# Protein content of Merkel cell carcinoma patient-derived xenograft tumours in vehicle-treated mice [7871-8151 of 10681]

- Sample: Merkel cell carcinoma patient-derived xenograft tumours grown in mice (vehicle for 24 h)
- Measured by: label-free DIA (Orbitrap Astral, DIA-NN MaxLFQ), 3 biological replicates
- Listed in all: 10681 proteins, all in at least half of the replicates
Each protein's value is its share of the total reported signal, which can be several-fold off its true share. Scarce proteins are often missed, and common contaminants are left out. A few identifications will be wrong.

rank	gene_name	protein_name	abundance (ppm)
7871	WNK3	Serine/threonine-protein kinase WNK3	6
7872	DTX2	Probable E3 ubiquitin-protein ligase DTX2	6
7873	CREG1	Protein CREG1	6
7874	TEAD4	Transcriptional enhancer factor TEF-3	6
7875	SLC12A4	Solute carrier family 12 member 4	6
7876	IL18BP	Interleukin-18-binding protein	5.9
7877	ZBED6	Zinc finger BED domain-containing protein 6	5.9
7878	C19orf12	Protein C19orf12	5.9
7879	VPS13B	Intermembrane lipid transfer protein VPS13B	5.9
7880	PEDS1	Plasmanylethanolamine desaturase 1	5.9
7881	ZNF236	Zinc finger protein 236	5.9
7882	CEP128	Centrosomal protein of 128 kDa	5.9
7883	CCDC71	Coiled-coil domain-containing protein 71	5.9
7884	ARL6	ADP-ribosylation factor-like protein 6	5.9
7885	CYRIA	CYFIP-related Rac1 interactor A	5.9
7886	BCL2L11	Bcl-2-like protein 11	5.9
7887	CPT1B	Carnitine O-palmitoyltransferase 1, muscle isoform	5.9
7888	ZNF764	Zinc finger protein 764	5.9
7889	MMP2	72 kDa type IV collagenase	5.9
7890	ACP5	Tartrate-resistant acid phosphatase type 5	5.9
7891	GOLGA8H	Golgin subfamily A member 8H	5.9
7892	ZNF620	Zinc finger protein 620	5.9
7893	ZNF71	Endothelial zinc finger protein induced by tumor necrosis factor alpha	5.9
7894	IFT70A	Intraflagellar transport protein 70A	5.9
7895	TCP11L1	T-complex protein 11-like protein 1	5.9
7896	SIVA1	Apoptosis regulatory protein Siva	5.9
7897	DTWD1	tRNA-uridine aminocarboxypropyltransferase 1	5.9
7898	PLEKHG3	Pleckstrin homology domain-containing family G member 3	5.9
7899	HK3	Hexokinase-3	5.9
7900	RDH12	Retinol dehydrogenase 12	5.9
7901	FAN1	Fanconi-associated nuclease 1	5.9
7902	TUBA8	Tubulin alpha-8 chain	5.9
7903	SUFU	Suppressor of fused homolog	5.9
7904	ZNF140	Zinc finger protein 140	5.9
7905	ARC	Activity-regulated cytoskeleton-associated protein	5.9
7906	PLCG2	1-phosphatidylinositol 4,5-bisphosphate phosphodiesterase gamma-2	5.9
7907	TSPAN9	Tetraspanin-9	5.9
7908	FOSL2	Fos-related antigen 2	5.9
7909	PTCHD4	Patched domain-containing protein 4	5.8
7910	PPP3CC	Serine/threonine-protein phosphatase 2B catalytic subunit gamma isoform	5.8
7911	MED9	Mediator of RNA polymerase II transcription subunit 9	5.8
7912	APOC1	Apolipoprotein C-I	5.8
7913	MBTPS2	Membrane-bound transcription factor site-2 protease	5.8
7914	ZBTB5	Zinc finger and BTB domain-containing protein 5	5.8
7915	TCEA2	Transcription elongation factor A protein 2	5.8
7916	HAPLN3	Hyaluronan and proteoglycan link protein 3	5.8
7917	UGCG	Ceramide glucosyltransferase	5.8
7918	KIF14	Kinesin-like protein KIF14	5.8
7919	RAB29	Ras-related protein Rab-7L1	5.8
7920	BCOR	BCL-6 corepressor	5.8
7921	MCM9	DNA helicase MCM9	5.8
7922	SNRK	SNF-related serine/threonine-protein kinase	5.8
7923	GPR108	Protein GPR108	5.8
7924	ZNF569	Zinc finger protein 569	5.8
7925	ZBTB9	Zinc finger and BTB domain-containing protein 9	5.8
7926	TET2	Methylcytosine dioxygenase TET2	5.8
7927	ANKIB1	Ankyrin repeat and IBR domain-containing protein 1	5.8
7928	VMAC	Vimentin-type intermediate filament-associated coiled-coil protein	5.8
7929	CFAP418	Cilia- and flagella-associated protein 418	5.8
7930	PPP2R3C	Serine/threonine-protein phosphatase 2A regulatory subunit B'' subunit gamma	5.8
7931	IL17RB	Interleukin-17 receptor B	5.8
7932	ESAM	Endothelial cell-selective adhesion molecule	5.8
7933	RIPK2	Receptor-interacting serine/threonine-protein kinase 2	5.8
7934	COLGALT2	Procollagen galactosyltransferase 2	5.8
7935	REEP3	Receptor expression-enhancing protein 3	5.8
7936	SPAG5	Sperm-associated antigen 5	5.8
7937	NIPA1	Magnesium transporter NIPA1	5.8
7938	RAB33A	Ras-related protein Rab-33A	5.8
7939	HLA-DRB1	HLA class II histocompatibility antigen, DRB1 beta chain	5.8
7940	KCNH2	Voltage-gated inwardly rectifying potassium channel KCNH2	5.8
7941	MND1	Meiotic nuclear division protein 1 homolog	5.8
7942	CHKB	Choline/ethanolamine kinase	5.8
7943	TFE3	Transcription factor E3	5.8
7944	FHDC1	FH2 domain-containing protein 1	5.8
7945	TMCO6	Transmembrane and coiled-coil domain-containing protein 6	5.8
7946	SIRT3	NAD-dependent protein deacetylase sirtuin-3, mitochondrial	5.8
7947	TMEM161B	Transmembrane protein 161B	5.8
7948	AP1AR	AP-1 complex-associated regulatory protein	5.7
7949	ZNF419	Zinc finger protein 419	5.7
7950	PDSS1	All trans-polyprenyl-diphosphate synthase PDSS1	5.7
7951	PKLR	Pyruvate kinase PKLR	5.7
7952	DTNB	Dystrobrevin beta	5.7
7953	WASHC2A	WASH complex subunit 2A	5.7
7954	CMTM3	CKLF-like MARVEL transmembrane domain-containing protein 3	5.7
7955	SLITRK1	SLIT and NTRK-like protein 1	5.7
7956	ZBTB12	Zinc finger and BTB domain-containing protein 12	5.7
7957	RCHY1	RING finger and CHY zinc finger domain-containing protein 1	5.7
7958	SIRT7	NAD-dependent protein deacetylase sirtuin-7	5.7
7959	MTRF1	Peptide chain release factor 1, mitochondrial	5.7
7960	TANGO6	Transport and Golgi organization protein 6 homolog	5.7
7961	SLC7A5	Large neutral amino acids transporter small subunit 1	5.7
7962	STARD9	StAR-related lipid transfer protein 9	5.7
7963	GPX2	Glutathione peroxidase 2	5.7
7964	SPATA13	Spermatogenesis-associated protein 13	5.7
7965	SNX7	Sorting nexin-7	5.7
7966	PHAF1	Phagosome assembly factor 1	5.7
7967	SH3GL3	Endophilin-A3	5.7
7968	VPS37D	Vacuolar protein sorting-associated protein 37D	5.7
7969	TLCD4	TLC domain-containing protein 4	5.7
7970	CCN4	CCN family member 4	5.7
7971	TNXB	Tenascin-X	5.7
7972	CHST10	Carbohydrate sulfotransferase 10	5.7
7973	ACOT9	Acyl-coenzyme A thioesterase 9, mitochondrial	5.7
7974	CNNM1	Metal transporter CNNM1	5.7
7975	DIS3L	DIS3-like exonuclease 1	5.7
7976	NSUN6	tRNA (cytosine(72)-C(5))-methyltransferase NSUN6	5.7
7977	UQCC4	Ubiquinol-cytochrome c reductase complex assembly factor 4	5.7
7978	CENPU	Centromere protein U	5.7
7979	KICS2	KICSTOR subunit 2	5.7
7980	KIFC3	Kinesin-like protein KIFC3	5.7
7981	PAAT	ATPase PAAT	5.7
7982	TENT4A	Terminal nucleotidyltransferase 4A	5.7
7983	ZNF774	Zinc finger protein 774	5.7
7984	WDFY2	WD repeat and FYVE domain-containing protein 2	5.6
7985	ZNF263	Zinc finger protein 263	5.6
7986	CUSTOS	Protein CUSTOS	5.6
7987	PPP1R1A	Protein phosphatase 1 regulatory subunit 1A	5.6
7988	SLC16A7	Monocarboxylate transporter 2	5.6
7989	SOX4	Transcription factor SOX-4	5.6
7990	CENPW	Centromere protein W	5.6
7991	DCBLD2	Discoidin, CUB and LCCL domain-containing protein 2	5.6
7992	DCAF15	DDB1- and CUL4-associated factor 15	5.6
7993	CENPP	Centromere protein P	5.6
7994	UBL3	Ubiquitin-like protein 3	5.6
7995	RIGI	Antiviral innate immune response receptor RIG-I	5.6
7996	CLSTN3	Calsyntenin-3	5.6
7997	OTUD7A	OTU domain-containing protein 7A	5.6
7998	HHAT	Protein-cysteine N-palmitoyltransferase HHAT	5.6
7999	TFPT	TCF3 fusion partner	5.6
8000	NDUFAF5	Arginine-hydroxylase NDUFAF5, mitochondrial	5.6
8001	SVOP	Synaptic vesicle 2-related protein	5.6
8002	LFNG	Beta-1,3-N-acetylglucosaminyltransferase lunatic fringe	5.6
8003	GPR158	Metabotropic glycine receptor	5.6
8004	ZNF254	Zinc finger protein 254	5.6
8005	EBF3	Transcription factor COE3	5.6
8006	SPIN3	Spindlin-3	5.6
8007	AKAP10	A-kinase anchor protein 10, mitochondrial	5.6
8008	ANKRD12	Ankyrin repeat domain-containing protein 12	5.6
8009	MED22	Mediator of RNA polymerase II transcription subunit 22	5.6
8010	FBN3	Fibrillin-3	5.6
8011	ZNF347	Zinc finger protein 347	5.6
8012	KCTD8	BTB/POZ domain-containing protein KCTD8	5.6
8013	TMEM39B	Transmembrane protein 39B	5.6
8014	RBM41	RNA-binding protein 41	5.6
8015	ECEL1	Endothelin-converting enzyme-like 1	5.6
8016	STARD3	StAR-related lipid transfer protein 3	5.6
8017	ZNF114	Zinc finger protein 114	5.5
8018	SHANK3	SH3 and multiple ankyrin repeat domains protein 3	5.5
8019	MBD4	Methyl-CpG-binding domain protein 4	5.5
8020	FAM222B	Protein FAM222B	5.5
8021	RAD51	DNA repair protein RAD51 homolog 1	5.5
8022	RAPGEF1	Rap guanine nucleotide exchange factor 1	5.5
8023	ZNF436	Zinc finger protein 436	5.5
8024	PIGM	GPI alpha-1,4-mannosyltransferase I, catalytic subunit	5.5
8025	C15orf40	UPF0235 protein C15orf40	5.5
8026	SNAP47	Synaptosomal-associated protein 47	5.5
8027	MAB21L1	Putative nucleotidyltransferase MAB21L1	5.5
8028	STOML1	Stomatin-like protein 1	5.5
8029	SBK1	Serine/threonine-protein kinase SBK1	5.5
8030	RADIL	Ras-associating and dilute domain-containing protein	5.5
8031	KIRREL2	Kin of IRRE-like protein 2	5.5
8032	OMA1	Metalloendopeptidase OMA1, mitochondrial	5.5
8033	PTP4A3	Protein tyrosine phosphatase type IVA 3	5.5
8034	AFAP1	Actin filament-associated protein 1	5.5
8035	C8B	Complement component C8 beta chain	5.5
8036	ZC4H2	Zinc finger C4H2 domain-containing protein	5.5
8037	SUMF1	Formylglycine-generating enzyme	5.5
8038	EPN2	Epsin-2	5.5
8039	RBPMS	RNA-binding protein with multiple splicing	5.5
8040	IGFBP4	Insulin-like growth factor-binding protein 4	5.5
8041	ZSCAN26	Zinc finger and SCAN domain-containing protein 26	5.5
8042	ZNF335	Zinc finger protein 335	5.5
8043	MNT	Max-binding protein MNT	5.5
8044	C8orf34	Uncharacterized protein C8orf34	5.5
8045	PDE2A	cGMP-dependent 3',5'-cyclic phosphodiesterase	5.5
8046	ATG101	Autophagy-related protein 101	5.5
8047	SAMD4A	Protein Smaug homolog 1	5.5
8048	SCOC	Short coiled-coil protein	5.5
8049	RAD54L	DNA repair and recombination protein RAD54-like	5.5
8050	RFXAP	Regulatory factor X-associated protein	5.5
8051	ALDH1L2	Mitochondrial 10-formyltetrahydrofolate dehydrogenase	5.5
8052	SLC25A23	Mitochondrial adenyl nucleotide antiporter SLC25A23	5.5
8053	SYTL3	Synaptotagmin-like protein 3	5.5
8054	WAS	Actin nucleation-promoting factor WAS	5.5
8055	PPP2R5B	Serine/threonine-protein phosphatase 2A 56 kDa regulatory subunit beta isoform	5.4
8056	NHLRC3	NHL repeat-containing protein 3	5.4
8057	SLC35A2	UDP-galactose translocator	5.4
8058	AKAP13	A-kinase anchor protein 13	5.4
8059	LIME1	Lck-interacting transmembrane adapter 1	5.4
8060	CASP9	Caspase-9	5.4
8061	ZSCAN31	Zinc finger and SCAN domain-containing protein 31	5.4
8062	LRTM2	Leucine-rich repeat and transmembrane domain-containing protein 2	5.4
8063	SLC5A3	Sodium/myo-inositol cotransporter	5.4
8064	TANGO2	Transport and Golgi organization protein 2 homolog	5.4
8065	PDE4DIP	Myomegalin	5.4
8066	COQ10A	Coenzyme Q-binding protein COQ10 homolog A, mitochondrial	5.4
8067	SNX13	Sorting nexin-13	5.4
8068	SPG11	Spatacsin	5.4
8069	PCDHB2	Protocadherin beta-2	5.4
8070	PEA15	Astrocytic phosphoprotein PEA-15	5.4
8071	LMCD1	LIM and cysteine-rich domains protein 1	5.4
8072	FXYD6	FXYD domain-containing ion transport regulator 6	5.4
8073	MUC4	Mucin-4	5.4
8074	MUTYH	Adenine DNA glycosylase	5.4
8075	TPST2	Protein-tyrosine sulfotransferase 2	5.4
8076	AMN1	Protein AMN1 homolog	5.4
8077	RASSF1	Ras association domain-containing protein 1	5.4
8078	ITPRID2	Protein ITPRID2	5.4
8079	VANGL1	Vang-like protein 1	5.4
8080	ABCA5	Cholesterol transporter ABCA5	5.4
8081	ZNF595	Zinc finger protein 595	5.4
8082	P2RX7	P2X purinoceptor 7	5.4
8083	ZNF12	Zinc finger protein 12	5.4
8084	CHD9	Chromodomain-helicase-DNA-binding protein 9	5.4
8085	ZNF639	Zinc finger protein 639	5.4
8086	PLEKHA1	Pleckstrin homology domain-containing family A member 1	5.4
8087	TRUB2	Pseudouridylate synthase TRUB2, mitochondrial	5.4
8088	SOX18	Transcription factor SOX-18	5.4
8089	SECTM1	Secreted and transmembrane protein 1	5.4
8090	ABCC5	ATP-binding cassette sub-family C member 5	5.4
8091	AGTPBP1	Cytosolic carboxypeptidase 1	5.4
8092	LRRK1	Leucine-rich repeat serine/threonine-protein kinase 1	5.4
8093	ADGRV1	Adhesion G-protein coupled receptor V1	5.4
8094	ILDR2	Immunoglobulin-like domain-containing receptor 2	5.4
8095	ANTXR2	Anthrax toxin receptor 2	5.4
8096	CEP68	Centrosomal protein of 68 kDa	5.4
8097	NIBAN1	Protein Niban 1	5.4
8098	USP9Y	Ubiquitin carboxyl-terminal hydrolase 9Y	5.4
8099	HDAC9	Histone deacetylase 9	5.4
8100	RPUSD1	RNA pseudouridylate synthase domain-containing protein 1	5.4
8101	RBFOX3	RNA binding protein fox-1 homolog 3	5.4
8102	ZNF550	Zinc finger protein 550	5.4
8103	AXIN1	Axin-1	5.4
8104	HOMER2	Homer protein homolog 2	5.4
8105	CDK16	Cyclin-dependent kinase 16	5.4
8106	FBRSL1	Fibrosin-1-like protein	5.4
8107	ATG4C	Cysteine protease ATG4C	5.3
8108	SHANK2	SH3 and multiple ankyrin repeat domains protein 2	5.3
8109	HSPBAP1	HSPB1-associated protein 1	5.3
8110	UBIAD1	UbiA prenyltransferase domain-containing protein 1	5.3
8111	PTS	6-pyruvoyl tetrahydrobiopterin synthase	5.3
8112	ZNF805	Zinc finger protein 805	5.3
8113	ZNF721	Zinc finger protein 721	5.3
8114	TMEM161A	Transmembrane protein 161A	5.3
8115	PPP1R3D	Protein phosphatase 1 regulatory subunit 3D	5.3
8116	ZDHHC18	Palmitoyltransferase ZDHHC18	5.3
8117	CLOCK	Circadian locomoter output cycles protein kaput	5.3
8118	AIG1	Androgen-induced gene 1 protein	5.3
8119	TMEM115	Transmembrane protein 115	5.3
8120	KBTBD7	Kelch repeat and BTB domain-containing protein 7	5.3
8121	ENKD1	Enkurin domain-containing protein 1	5.3
8122	PATJ	InaD-like protein	5.3
8123	LPAR2	Lysophosphatidic acid receptor 2	5.3
8124	TIMP2	Metalloproteinase inhibitor 2	5.3
8125	ZNF829	Zinc finger protein 829	5.3
8126	STK17A	Serine/threonine-protein kinase 17A	5.3
8127	ASPM	Abnormal spindle-like microcephaly-associated protein	5.3
8128	METTL18	Histidine protein methyltransferase 1 homolog	5.3
8129	ZNF821	Zinc finger protein 821	5.3
8130	ZSCAN29	Zinc finger and SCAN domain-containing protein 29	5.3
8131	ANKRD50	Ankyrin repeat domain-containing protein 50	5.3
8132	KIF18A	Kinesin-like protein KIF18A	5.3
8133	UBE2J2	Ubiquitin-conjugating enzyme E2 J2	5.3
8134	B4GALT5	Beta-1,4-galactosyltransferase 5	5.3
8135	COMMD6	COMM domain-containing protein 6	5.3
8136	LSM11	U7 snRNA-associated Sm-like protein LSm11	5.3
8137	WNT4	Protein Wnt-4	5.3
8138	KCNAB3	Voltage-gated potassium channel subunit beta-3	5.3
8139	PLEKHG4B	Pleckstrin homology domain-containing family G member 4B	5.3
8140	FAM83D	Protein FAM83D	5.3
8141	PRKG1	cGMP-dependent protein kinase 1	5.3
8142	LYRM9	LYR motif-containing protein 9	5.3
8143	PIK3C2B	Phosphatidylinositol 4-phosphate 3-kinase C2 domain-containing subunit beta	5.3
8144	KRT7	Keratin, type II cytoskeletal 7	5.3
8145	DOCK8	Dedicator of cytokinesis protein 8	5.3
8146	CASP1	Caspase-1	5.3
8147	CDAN1	Codanin-1	5.3
8148	BORCS6	BLOC-1-related complex subunit 6	5.3
8149	MSRA	Mitochondrial peptide methionine sulfoxide reductase	5.3
8150	C14orf93	Uncharacterized protein C14orf93	5.3
8151	ZNF397	Zinc finger protein 397	5.2